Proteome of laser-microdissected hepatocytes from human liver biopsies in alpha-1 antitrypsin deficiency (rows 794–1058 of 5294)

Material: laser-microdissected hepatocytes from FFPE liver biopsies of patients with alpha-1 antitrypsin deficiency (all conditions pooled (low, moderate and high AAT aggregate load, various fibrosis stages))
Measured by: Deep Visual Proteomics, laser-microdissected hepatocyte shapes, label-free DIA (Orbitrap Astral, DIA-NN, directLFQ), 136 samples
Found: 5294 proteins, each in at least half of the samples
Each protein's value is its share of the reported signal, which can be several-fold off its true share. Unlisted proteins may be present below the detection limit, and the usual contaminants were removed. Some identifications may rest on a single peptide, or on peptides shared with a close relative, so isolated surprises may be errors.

gene name	description	abundance (ppm)
PARP1	Poly [ADP-ribose] polymerase 1	120
ST13	Hsc70-interacting protein	120
SEC24C	Protein transport protein Sec24C	120
GGCX	Vitamin K-dependent gamma-carboxylase	120
PRKACA	cAMP-dependent protein kinase catalytic subunit alpha	120
ECHDC1	Ethylmalonyl-CoA decarboxylase	120
ASGR1	Asialoglycoprotein receptor 1	120
ABCB11	Bile salt export pump	120
TPMT	Thiopurine S-methyltransferase	120
DHRS4	Dehydrogenase/reductase SDR family member 4	120
PPA1	Inorganic pyrophosphatase	120
PCBP2	Poly(rC)-binding protein 2	120
RPL21	Large ribosomal subunit protein eL21	120
RPS28	Small ribosomal subunit protein eS28	120
EIF3A	Eukaryotic translation initiation factor 3 subunit A	120
APOD	Apolipoprotein D	120
RTCB	RNA-splicing ligase RtcB homolog	120
NDUFA9	NADH dehydrogenase [ubiquinone] 1 alpha subcomplex subunit 9, mitochondrial	120
HDGF	Hepatoma-derived growth factor	120
SLC25A44	Solute carrier family 25 member 44	120
URB1	Nucleolar pre-ribosomal-associated protein 1	110
FAM120A	Constitutive coactivator of PPAR-gamma-like protein 1	110
RPS27L	Ribosomal protein eS27-like	110
TOMM70	Mitochondrial import receptor subunit TOM70	110
RAB5C	Ras-related protein Rab-5C	110
SRPRA	Signal recognition particle receptor subunit alpha	110
SLIRP	SRA stem-loop-interacting RNA-binding protein, mitochondrial	110
MTDH	Protein LYRIC	110
THEM6	Protein THEM6	110
MVP	Major vault protein	110
APOC3	Apolipoprotein C-III	110
MYO6	Unconventional myosin-VI	110
SERPING1	Plasma protease C1 inhibitor	110
RMDN3	Regulator of microtubule dynamics protein 3	110
GCLC	Glutamate--cysteine ligase catalytic subunit	110
NDUFA10	NADH dehydrogenase [ubiquinone] 1 alpha subcomplex subunit 10, mitochondrial	110
RAB11B	Ras-related protein Rab-11B	110
AADAT	Kynurenine/alpha-aminoadipate aminotransferase, mitochondrial	110
PSMA3	Proteasome subunit alpha type-3	110
GLYATL1	Glycine N-acyltransferase-like protein 1	110
GOLGB1	Golgin subfamily B member 1	110
ATP5PB	ATP synthase peripheral stalk subunit b, mitochondrial	110
MIA3	Transport and Golgi organization protein 1 homolog	110
TMED5	Transmembrane emp24 domain-containing protein 5	110
GLS2	Glutaminase liver isoform, mitochondrial	110
RPL3	Large ribosomal subunit protein uL3	110
SCLY	Selenocysteine lyase	110
KRT7	Keratin, type II cytoskeletal 7	110
RPS3A	Small ribosomal subunit protein eS1	110
PRPF8	Pre-mRNA-processing-splicing factor 8	110
NARS1	Asparagine--tRNA ligase, cytoplasmic	110
RCN1	Reticulocalbin-1	110
GGT5	Glutathione hydrolase 5 proenzyme	110
ATAD3A	ATPase family AAA domain-containing protein 3A	110
ACBD5	Acyl-CoA-binding domain-containing protein 5	110
ACTR3	Actin-related protein 3	110
HDHD3	Haloacid dehalogenase-like hydrolase domain-containing protein 3	110
ACLY	ATP-citrate synthase	110
ITPR2	Inositol 1,4,5-trisphosphate-gated calcium channel ITPR2	110
HSD17B11	Estradiol 17-beta-dehydrogenase 11	110
MESD	LRP chaperone MESD	110
TRIM25	E3 ubiquitin/ISG15 ligase TRIM25	100
STAT1	Signal transducer and activator of transcription 1-alpha/beta	100
SEC11A	Signal peptidase complex catalytic subunit SEC11A	100
NUBP2	Cytosolic Fe-S cluster assembly factor NUBP2	100
TGFBI	Transforming growth factor-beta-induced protein ig-h3	100
SARS1	Serine--tRNA ligase, cytoplasmic	100
BCCIP	BRCA2 and CDKN1A-interacting protein	100
NT5E	5'-nucleotidase	100
ADI1	Acireductone dioxygenase	100
SVIL	Supervillin	100
STARD10	START domain-containing protein 10	100
PRKAG1	5'-AMP-activated protein kinase subunit gamma-1	100
KTN1	Kinectin	100
DIAPH1	Protein diaphanous homolog 1	100
CA1	Carbonic anhydrase 1	100
RPL9	Large ribosomal subunit protein uL6	100
SEC61B	Protein transport protein Sec61 subunit beta	100
MATR3	Matrin-3	100
NME2	Nucleoside diphosphate kinase B	100
DDAH1	N(G),N(G)-dimethylarginine dimethylaminohydrolase 1	100
LHPP	Phospholysine phosphohistidine inorganic pyrophosphate phosphatase	100
CBR4	3-oxoacyl-[acyl-carrier-protein] reductase	100
FDFT1	Squalene synthase	100
IGKC	Immunoglobulin kappa constant	100
MEMO1	Protein MEMO1	100
UFL1	E3 UFM1-protein ligase 1	100
ELAVL1	ELAV-like protein 1	100
PEPD	Xaa-Pro dipeptidase	99
MBNL1	Muscleblind-like protein 1	99
DUSP3	Dual specificity protein phosphatase 3	99
DPP3	Dipeptidyl peptidase 3	99
UQCRC1	Cytochrome b-c1 complex subunit 1, mitochondrial	98
OCIAD1	OCIA domain-containing protein 1	98
ADHFE1	Hydroxyacid-oxoacid transhydrogenase, mitochondrial	98
COL18A1	Collagen alpha-1(XVIII) chain	98
GART	Trifunctional purine biosynthetic protein adenosine-3	98
DERL1	Derlin-1	97
RAN	GTP-binding nuclear protein Ran	97
RPL26	Large ribosomal subunit protein uL24	97
STOM	Stomatin	96
ARPC4	Actin-related protein 2/3 complex subunit 4	96
VAPB	Vesicle-associated membrane protein-associated protein B/C	96
ACACA	Acetyl-CoA carboxylase 1	96
PSMC3	26S proteasome regulatory subunit 6A	96
SAMM50	Sorting and assembly machinery component 50 homolog	96
SRSF7	Serine/arginine-rich splicing factor 7	95
NDUFB4	NADH dehydrogenase [ubiquinone] 1 beta subcomplex subunit 4	95
HSD17B2	17-beta-hydroxysteroid dehydrogenase type 2	95
CLPX	ATP-dependent clpX-like chaperone, mitochondrial	94
ARPC2	Actin-related protein 2/3 complex subunit 2	94
HEXB	Beta-hexosaminidase subunit beta	94
HEBP2	Heme-binding protein 2	94
ABCC2	ATP-binding cassette sub-family C member 2	93
PON3	Serum paraoxonase/lactonase 3	93
ILF3	Interleukin enhancer-binding factor 3	93
NUDT5	ADP-sugar pyrophosphatase	93
PDE3B	cGMP-inhibited 3',5'-cyclic phosphodiesterase 3B	92
SLC22A1	Solute carrier family 22 member 1	92
EIF2S1	Eukaryotic translation initiation factor 2 subunit 1	91
UBR4	E3 ubiquitin-protein ligase UBR4	91
TAF15	TATA-binding protein-associated factor 2N	90
FKBP3	Peptidyl-prolyl cis-trans isomerase FKBP3	90
IQGAP1	Ras GTPase-activating-like protein IQGAP1	90
MT-ATP6	ATP synthase F(0) complex subunit a	90
ITGA1	Integrin alpha-1	89
PSMD6	26S proteasome non-ATPase regulatory subunit 6	89
TXNRD2	Thioredoxin reductase 2, mitochondrial	89
RPL14	Large ribosomal subunit protein eL14	89
ACAD10	Acyl-CoA dehydrogenase family member 10	88
PHKB	Phosphorylase b kinase regulatory subunit beta	88
ANXA7	Annexin A7	88
BBOX1	Gamma-butyrobetaine dioxygenase	88
APEX1	DNA repair nuclease/redox regulator APEX1	87
ITIH4	Inter-alpha-trypsin inhibitor heavy chain H4	87
AP2S1	AP-2 complex subunit sigma	87
CSTB	Cystatin-B	87
TPM4	Tropomyosin alpha-4 chain	87
TNC	Tenascin	87
TXNDC17	Thioredoxin domain-containing protein 17	87
SNRPD2	Small nuclear ribonucleoprotein Sm D2	87
EIF3L	Eukaryotic translation initiation factor 3 subunit L	86
SYNCRIP	Heterogeneous nuclear ribonucleoprotein Q	86
LDHD	Probable D-lactate dehydrogenase, mitochondrial	86
HNRNPAB	Heterogeneous nuclear ribonucleoprotein A/B	86
GATD3	Glutamine amidotransferase-like class 1 domain-containing protein 3, mitochondrial	86
CACNG6	Voltage-dependent calcium channel gamma-6 subunit	86
DDX1	ATP-dependent RNA helicase DDX1	86
ARHGAP1	Rho GTPase-activating protein 1	85
PSMD4	26S proteasome non-ATPase regulatory subunit 4	85
TPD52L1	Tumor protein D53	84
DHRS7	Dehydrogenase/reductase SDR family member 7	84
TBCA	Tubulin-specific chaperone A	84
PMPCB	Mitochondrial-processing peptidase subunit beta	83
NOP56	Nucleolar protein 56	83
PSMA4	Proteasome subunit alpha type-4	83
LYZ	Lysozyme C	83
LYPLAL1	Lysophospholipase-like protein 1	82
EFTUD2	116 kDa U5 small nuclear ribonucleoprotein component	82
ESYT2	Extended synaptotagmin-2	82
DBI	Acyl-CoA-binding protein	82
HDDC3	Guanosine-3',5'-bis(diphosphate) 3'-pyrophosphohydrolase MESH1	82
CFB	Complement factor B	82
FERMT3	Fermitin family homolog 3	81
DMD	Dystrophin	81
RBM14	RNA-binding protein 14	81
FSCN1	Fascin	81
SEPTIN9	Septin-9	81
UGT2B10	UDP-glucuronosyltransferase 2B10	81
PDIA5	Protein disulfide-isomerase A5	81
NQO2	Ribosyldihydronicotinamide dehydrogenase [quinone]	81
OPA1	Dynamin-like GTPase OPA1, mitochondrial	81
AIMP2	Aminoacyl tRNA synthase complex-interacting multifunctional protein 2	80
TECR	Very-long-chain enoyl-CoA reductase	80
CCT4	T-complex protein 1 subunit delta	80
ALG14	UDP-N-acetylglucosamine transferase subunit ALG14	80
HSD17B12	Very-long-chain 3-oxoacyl-CoA reductase	80
COQ9	Ubiquinone biosynthesis protein COQ9, mitochondrial	80
SF3A1	Splicing factor 3A subunit 1	80
SNRPD3	Small nuclear ribonucleoprotein Sm D3	79
PSMC4	26S proteasome regulatory subunit 6B	79
EHD3	EH domain-containing protein 3	79
NACA	Nascent polypeptide-associated complex subunit alpha, muscle-specific form	79
NSF	Vesicle-fusing ATPase	79
CYP4V2	Cytochrome P450 4V2	79
PALM3	Paralemmin-3	79
ODAD3	Outer dynein arm-docking complex subunit 3	79
ILF2	Interleukin enhancer-binding factor 2	78
GNB1/GNB2	Guanine nucleotide-binding protein G(I)/G(S)/G(T) subunit beta-1	78
HEXA	Beta-hexosaminidase subunit alpha	78
EHBP1	EH domain-binding protein 1	78
HAGH	Hydroxyacylglutathione hydrolase, mitochondrial	78
MGST3	Glutathione S-transferase 3, mitochondrial	78
IDE	Insulin-degrading enzyme	78
SEPHS2	Selenide, water dikinase 2	78
PRPF31	U4/U6 small nuclear ribonucleoprotein Prp31	77
EEA1	Early endosome antigen 1	77
CGN	Cingulin	77
DPYD	Dihydropyrimidine dehydrogenase [NADP(+)]	77
MTHFS	5-formyltetrahydrofolate cyclo-ligase	77
MAP4	Microtubule-associated protein 4	77
ZC3HAV1	Zinc finger CCCH-type antiviral protein 1	77
ANKFY1	Rabankyrin-5	77
PDXDC1	Pyridoxal-dependent decarboxylase domain-containing protein 1	77
STBD1	Starch-binding domain-containing protein 1	77
COPE	Coatomer subunit epsilon	77
RPL31	Large ribosomal subunit protein eL31	76
ME1	NADP-dependent malic enzyme	76
KPNB1	Importin subunit beta-1	76
EIF3B	Eukaryotic translation initiation factor 3 subunit B	76
SRSF1	Serine/arginine-rich splicing factor 1	76
HPX	Hemopexin	76
HUWE1	E3 ubiquitin-protein ligase HUWE1	76
CYP51A1	Lanosterol 14-alpha demethylase	76
CLU	Clusterin	75
FBN1	Fibrillin-1	75
LTA4H	Leukotriene A-4 hydrolase	75
PPP2R1A	Serine/threonine-protein phosphatase 2A 65 kDa regulatory subunit A alpha isoform	75
UQCRB	Cytochrome b-c1 complex subunit 7	75
CNPY2	Protein canopy homolog 2	75
THNSL1	Threonine synthase-like 1	75
DPYSL2	Dihydropyrimidinase-related protein 2	75
FCSK	L-fucose kinase	75
TIMM44	Mitochondrial import inner membrane translocase subunit TIM44	74
YARS1	Tyrosine--tRNA ligase, cytoplasmic	74
STOML2	Stomatin-like protein 2, mitochondrial	74
IDH3A	Isocitrate dehydrogenase [NAD] subunit alpha, mitochondrial	74
IBA57	Iron-sulfur cluster assembly factor IBA57, mitochondrial	74
TTR	Transthyretin	74
LGALS7	Galectin-7	74
PHYHD1	Phytanoyl-CoA dioxygenase domain-containing protein 1	74
SORBS2	Sorbin and SH3 domain-containing protein 2	74
NAXE	NAD(P)H-hydrate epimerase	74
SDSL	Serine dehydratase-like	73
FBL	rRNA 2'-O-methyltransferase fibrillarin	73
HNRNPUL2	Heterogeneous nuclear ribonucleoprotein U-like protein 2	73
MT-CYB	Cytochrome b	73
RTN4	Reticulon-4	73
DPP4	Dipeptidyl peptidase 4	73
LYPLA1	Acyl-protein thioesterase 1	73
ALDOC	Fructose-bisphosphate aldolase C	73
SULT1A2	Sulfotransferase 1A2	72
PKM	Pyruvate kinase PKM	72
HNRNPL	Heterogeneous nuclear ribonucleoprotein L	72
CLUH	Clustered mitochondria protein homolog	72
VPS35	Vacuolar protein sorting-associated protein 35	72
CYP3A5	Cytochrome P450 3A5	72
USP7	Ubiquitin carboxyl-terminal hydrolase 7	72
SLC25A4	ADP/ATP translocase 1	72
EARS2	Nondiscriminating glutamyl-tRNA synthetase EARS2, mitochondrial	71
RAD23B	UV excision repair protein RAD23 homolog B	71
HRG	Histidine-rich glycoprotein	71
ASPH	Aspartyl/asparaginyl beta-hydroxylase	71
MAGT1	Dolichyl-diphosphooligosaccharide--protein glycosyltransferase subunit MAGT1	71
IGKV3-20	Immunoglobulin kappa variable 3-20	71
LAMB2	Laminin subunit beta-2	71
PGM2	Phosphopentomutase	71
NOMO3/NOMO2	BOS complex subunit NOMO3	70
NUTF2	Nuclear transport factor 2	70
NAPA	Alpha-soluble NSF attachment protein	70
GALT	Galactose-1-phosphate uridylyltransferase	70
RPL8	Large ribosomal subunit protein uL2	70
OLA1	Obg-like ATPase 1	69
MACF1	Microtubule-actin cross-linking factor 1, isoforms 1/2/3/4/5	69
C5	Complement C5	69